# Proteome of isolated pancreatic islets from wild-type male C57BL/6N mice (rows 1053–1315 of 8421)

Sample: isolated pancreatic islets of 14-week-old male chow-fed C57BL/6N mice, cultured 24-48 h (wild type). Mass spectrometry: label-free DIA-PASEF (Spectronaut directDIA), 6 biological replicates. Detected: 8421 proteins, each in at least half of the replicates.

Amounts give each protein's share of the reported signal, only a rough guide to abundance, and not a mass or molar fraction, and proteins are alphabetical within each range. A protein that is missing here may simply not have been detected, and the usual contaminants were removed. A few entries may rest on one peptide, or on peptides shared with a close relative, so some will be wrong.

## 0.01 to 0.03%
* Abcb10 ATP-binding cassette sub-family B member 10, mitochondrial
* Abhd16a Phosphatidylserine lipase ABHD16A
* Abraxas2 BRISC complex subunit Abraxas 2
* Actb Actin, cytoplasmic 1
* Adam2 Disintegrin and metalloproteinase domain-containing protein 2
* Adsl Adenylosuccinate lyase
* Ahcyl2 Putative adenosylhomocysteinase 3
* Ak2 Adenylate kinase 2, mitochondrial
* Aldh7a1 Alpha-aminoadipic semialdehyde dehydrogenase
* Alg2 Alpha-1,3/1,6-mannosyltransferase ALG2
* Alg5 Dolichyl-phosphate beta-glucosyltransferase
* Ampd2 AMP deaminase 2
* Ap1m1 AP-1 complex subunit mu-1
* Ap3s1 AP-3 complex subunit sigma-1
* Apom Apolipoprotein M
* Arl6ip5 PRA1 family protein 3
* Arpc2 Actin-related protein 2/3 complex subunit 2
* Arpc3 Actin-related protein 2/3 complex subunit 3
* Arpin Arpin
* Arxes1/Arxes2 Adipocyte-related X-chromosome expressed sequence 1
* Asl Argininosuccinate lyase
* Asrgl1 Isoaspartyl peptidase/L-asparaginase
* Atg3 Ubiquitin-like-conjugating enzyme ATG3
* Atp13a1 Endoplasmic reticulum transmembrane helix translocase
* Atp5mj ATP synthase F(0) complex subunit j, mitochondrial
* Auh Methylglutaconyl-CoA hydratase, mitochondrial
* Bckdha 2-oxoisovalerate dehydrogenase subunit alpha, mitochondrial
* Bnip1 Vesicle transport protein SEC20
* Cant1 Soluble calcium-activated nucleotidase 1
* Cars1 Cysteine--tRNA ligase, cytoplasmic
* Ccar2 Cell cycle and apoptosis regulator protein 2
* Cdc37 Hsp90 co-chaperone Cdc37
* Cdipt CDP-diacylglycerol--inositol 3-phosphatidyltransferase
* Cds2 Phosphatidate cytidylyltransferase 2
* Chmp4b Charged multivesicular body protein 4b
* Cirbp Cold-inducible RNA-binding protein
* Clic4 Chloride intracellular channel protein 4
* Clta Clathrin light chain A
* Cmas N-acylneuraminate cytidylyltransferase
* Cog2 Conserved oligomeric Golgi complex subunit 2
* Cog5 Conserved oligomeric Golgi complex subunit 5
* Copg2 Coatomer subunit gamma-2
* Cops2 COP9 signalosome complex subunit 2
* Cops6 COP9 signalosome complex subunit 6
* Cops7a COP9 signalosome complex subunit 7a
* Cops8 COP9 signalosome complex subunit 8
* Coro7 Coronin-7
* Cpd Carboxypeptidase D
* Csde1 Cold shock domain-containing protein E1
* Cse1l Exportin-2
* Ctps2 CTP synthase 2
* Ctsl Procathepsin L
* Cul3 Cullin-3
* Cuta Protein CutA
* Cycs Cytochrome c, somatic
* Dbt Lipoamide acyltransferase component of branched-chain alpha-keto acid dehydrogenase complex, mitochondrial
* Ddx3x ATP-dependent RNA helicase DDX3X
* Ddx6 Probable ATP-dependent RNA helicase DDX6
* Dhrs4 Dehydrogenase/reductase SDR family member 4
* Dhx15 ATP-dependent RNA helicase DHX15
* Dkc1 H/ACA ribonucleoprotein complex subunit DKC1
* Dnah12 Dynein axonemal heavy chain 12
* Dock8 Dedicator of cytokinesis protein 8
* Dpp4 Dipeptidyl peptidase 4
* Eif2b4 Translation initiation factor eIF2B subunit delta
* Eif3f Eukaryotic translation initiation factor 3 subunit F
* Eif3h Eukaryotic translation initiation factor 3 subunit H
* Eif3j1 Eukaryotic translation initiation factor 3 subunit J-A
* Eif4a3 Eukaryotic initiation factor 4A-III
* Eif4g2 Eukaryotic translation initiation factor 4 gamma 2
* Elob Elongin-B
* Elp1 Elongator complex protein 1
* Emilin1 EMILIN-1
* Erap1 Endoplasmic reticulum aminopeptidase 1
* Ergic1 Endoplasmic reticulum-Golgi intermediate compartment protein 1
* F2 Prothrombin
* Faf2 FAS-associated factor 2
* Fahd1 Oxaloacetate tautomerase FAHD1, mitochondrial
* Fam114a1 Protein Noxp20
* FAM120A Constitutive coactivator of PPAR-gamma-like protein 1
* Fbl rRNA 2'-O-methyltransferase fibrillarin
* Fbxo2 F-box only protein 2
* Fech Ferrochelatase, mitochondrial
* Fkbp3 Peptidyl-prolyl cis-trans isomerase FKBP3
* Fkbp9 Peptidyl-prolyl cis-trans isomerase FKBP9
* Flna Filamin-A
* Fmn2 Formin-2
* Fn1 Fibronectin
* Fxn Frataxin, mitochondrial
* Fxyd6 FXYD domain-containing ion transport regulator 6
* Galns N-acetylgalactosamine-6-sulfatase
* Galnt2 Polypeptide N-acetylgalactosaminyltransferase 2
* Gba1 Lysosomal acid glucosylceramidase
* Gcn1 Stalled ribosome sensor GCN1
* Gls Glutaminase kidney isoform, mitochondrial
* Gnas Neuroendocrine secretory protein 55
* Gng4 Guanine nucleotide-binding protein G(I)/G(S)/G(O) subunit gamma-4
* Golga5 Golgin subfamily A member 5
* Golim4 Golgi integral membrane protein 4
* Gstm5 Glutathione S-transferase Mu 5
* Gstp2 Glutathione S-transferase P 2
* Gstt2 Glutathione S-transferase theta-2
* H1-1 Histone H1.1
* Hars1 Histidine--tRNA ligase, cytoplasmic
* Hdac6 Protein deacetylase HDAC6
* Hdhd2 Haloacid dehalogenase-like hydrolase domain-containing protein 2
* Hexa Beta-hexosaminidase subunit alpha
* Hibch 3-hydroxyisobutyryl-CoA hydrolase, mitochondrial
* Hid1 Protein HID1
* Hint2 Adenosine 5'-monophosphoramidase HINT2
* Hmga1 High mobility group protein HMG-I/HMG-Y
* Hnrnpll Heterogeneous nuclear ribonucleoprotein L-like
* Hpcal1 Hippocalcin-like protein 1
* Hsd17b8 (3R)-3-hydroxyacyl-CoA dehydrogenase
* Hspa2 Heat shock-related 70 kDa protein 2
* Iars1 Isoleucine--tRNA ligase, cytoplasmic
* Itfg1 T-cell immunomodulatory protein
* Kgd4 Alpha-ketoglutarate dehydrogenase component 4
* Kif21a Kinesin-like protein KIF21A
* Kpna3 Importin subunit alpha-4
* Krtcap2 Dolichyl-diphosphooligosaccharide--protein glycosyltransferase subunit KCP2
* Larp1 La-related protein 1
* Lnpk Endoplasmic reticulum junction formation protein lunapark
* Lpp Lipoma-preferred partner homolog
* Lsm8 U6 snRNA-associated Sm-like protein LSm8
* Luc7l2 Putative RNA-binding protein Luc7-like 2
* Man2b2 Epididymis-specific alpha-mannosidase
* Maoa Amine oxidase [flavin-containing] A
* Map1s Microtubule-associated protein 1S
* Mapre2 Microtubule-associated protein RP/EB family member 2
* Me1 NADP-dependent malic enzyme
* Mocs3 Adenylyltransferase and sulfurtransferase MOCS3
* Mpp2 MAGUK p55 subfamily member 2
* Mtarc2 Mitochondrial amidoxime reducing component 2
* Mtfr1l Mitochondrial fission regulator 1-like
* Mthfd1l Monofunctional C1-tetrahydrofolate synthase, mitochondrial
* Mtmr7 Phosphatidylinositol-3-phosphate phosphatase MTMR7
* Mtpn Myotrophin
* Mycbp c-Myc-binding protein
* Myh14 Myosin-14
* Myl12b Myosin regulatory light chain 12B
* Myo1c Unconventional myosin-Ic
* Nagk N-acetyl-D-glucosamine kinase
* Ncald Neurocalcin-delta
* Nceh1 Neutral cholesterol ester hydrolase 1
* Ncln BOS complex subunit NCLN
* Nhlrc3 NHL repeat-containing protein 3
* Nipsnap3b Protein NipSnap homolog 3B
* Nmt1 Glycylpeptide N-tetradecanoyltransferase 1
* Npc2 NPC intracellular cholesterol transporter 2
* Nudt21 Cleavage and polyadenylation specificity factor subunit 5
* Os9 Protein OS-9
* Osbp Oxysterol-binding protein 1
* Pcm1 Pericentriolar material 1 protein
* Pdcd4 Programmed cell death protein 4
* Pdcd6 Programmed cell death protein 6
* Pdia5 Protein disulfide-isomerase A5
* Pfas Phosphoribosylformylglycinamidine synthase
* Pfdn5 Prefoldin subunit 5
* Pfkl ATP-dependent 6-phosphofructokinase, liver type
* Pgap1 GPI inositol-deacylase
* Pklr Pyruvate kinase PKLR
* Pld3 5'-3' exonuclease PLD3
* Plp2 Proteolipid protein 2
* Plxna4 Plexin-A4
* Pon3 Serum paraoxonase/lactonase 3
* Ppm1l Protein phosphatase 1L
* Ppp1ca Serine/threonine-protein phosphatase PP1-alpha catalytic subunit
* Ppp1cc Serine/threonine-protein phosphatase PP1-gamma catalytic subunit
* Ppp4r4 Serine/threonine-protein phosphatase 4 regulatory subunit 4
* Prep Prolyl endopeptidase
* Prkacb cAMP-dependent protein kinase catalytic subunit beta
* Prkcb Protein kinase C beta type
* Psma2 Proteasome subunit alpha type-2
* Psmc1 26S proteasome regulatory subunit 4
* Psmc4 26S proteasome regulatory subunit 6B
* Pspc1 Paraspeckle component 1
* Ptprf Receptor-type tyrosine-protein phosphatase F
* Ptrh2 Peptidyl-tRNA hydrolase 2, mitochondrial
* Pts 6-pyruvoyl tetrahydrobiopterin synthase
* Puf60 Poly(U)-binding-splicing factor PUF60
* Qars1 Glutamine--tRNA ligase
* Qsox1 Sulfhydryl oxidase 1
* Rab1b Ras-related protein Rab-1B
* Rab3gap1 Rab3 GTPase-activating protein catalytic subunit
* Rab3gap2 Rab3 GTPase-activating protein non-catalytic subunit
* Rab5b Ras-related protein Rab-5B
* Rab6a Ras-related protein Rab-6A
* Rap1gap2 Rap1 GTPase-activating protein 2
* Rbm14 RNA-binding protein 14
* Rbm39 RNA-binding protein 39
* Rcc2 Protein RCC2
* Rhob Rho-related GTP-binding protein RhoB
* Rmdn1 Regulator of microtubule dynamics protein 1
* Rmdn3 Regulator of microtubule dynamics protein 3
* Rnase4 Ribonuclease 4
* Rnps1 RNA-binding protein with serine-rich domain 1
* Rpia Ribose-5-phosphate isomerase
* Rpl34 Large ribosomal subunit protein eL34
* Rpl35a Large ribosomal subunit protein eL33
* Rps5 Small ribosomal subunit protein uS7
* Samm50 Sorting and assembly machinery component 50 homolog
* Sar1b Small COPII coat GTPase SAR1B
* Scfd2 Sec1 family domain-containing protein 2
* Sdhc Succinate dehydrogenase cytochrome b560 subunit, mitochondrial
* Sec23a Protein transport protein Sec23A
* Sel1l Protein sel-1 homolog 1
* Selenof Selenoprotein F
* Septin2 Septin-2
* Septin7 Septin-7
* Set Protein SET
* Sf3a1 Splicing factor 3A subunit 1
* Sf3b1 Splicing factor 3B subunit 1
* Sf3b3 Splicing factor 3B subunit 3
* Sh3bgrl Adapter Sh3bgrl
* Shmt2 Serine hydroxymethyltransferase, mitochondrial
* Sil1 Nucleotide exchange factor SIL1
* Slc35b2 Adenosine 3'-phospho 5'-phosphosulfate transporter 1
* Snrpd1 Small nuclear ribonucleoprotein Sm D1
* Snx2 Sorting nexin-2
* Sord Sorbitol dehydrogenase
* Sptbn1 Spectrin beta chain, non-erythrocytic 1
* Sptlc1 Serine palmitoyltransferase 1
* Sqstm1 Sequestosome-1
* Srrm1 Serine/arginine repetitive matrix protein 1
* Stim1 Stromal interaction molecule 1
* Strap Serine-threonine kinase receptor-associated protein
* Stx12 Syntaxin-12
* Sugt1 Protein SGT1 homolog
* Syap1 Synapse-associated protein 1
* Syngr1 Synaptogyrin-1
* Synj2bp Synaptojanin-2-binding protein
* Tbc1d15 TBC1 domain family member 15
* Tbca Tubulin-specific chaperone A
* Tbl2 Transducin beta-like protein 2
* Tfam Transcription factor A, mitochondrial
* Thop1 Thimet oligopeptidase
* Timm44 Mitochondrial import inner membrane translocase subunit TIM44
* Tln1 Talin-1
* Tmem163 Transmembrane protein 163
* Tmem165 Putative divalent cation/proton antiporter TMEM165
* Tmpo Lamina-associated polypeptide 2, isoforms beta/delta/epsilon/gamma
* Tmx2 Thioredoxin-related transmembrane protein 2
* Tmx3 Protein disulfide-isomerase TMX3
* Tmx4 Thioredoxin-related transmembrane protein 4
* Tom1l2 TOM1-like protein 2
* Tomm20 Mitochondrial import receptor subunit TOM20 homolog
* Tomm34 Mitochondrial import receptor subunit TOM34
* Tomm40 Mitochondrial import receptor subunit TOM40 homolog
* Top1 DNA topoisomerase 1
* Tor1aip2 Torsin-1A-interacting protein 2
* Tpp1 Tripeptidyl-peptidase 1
* Tubb3 Tubulin beta-3 chain
* Ubap2l Ubiquitin-associated protein 2-like
* Ube2m NEDD8-conjugating enzyme Ubc12
* Upp1 Uridine phosphorylase 1
* Vamp8 Vesicle-associated membrane protein 8
* Vcl Vinculin
* Vma21 Vacuolar ATPase assembly integral membrane protein Vma21
* Vps29 Vacuolar protein sorting-associated protein 29
* Vwa5a von Willebrand factor A domain-containing protein 5A
* Washc2 WASH complex subunit 2
* Ykt6 Synaptobrevin homolog YKT6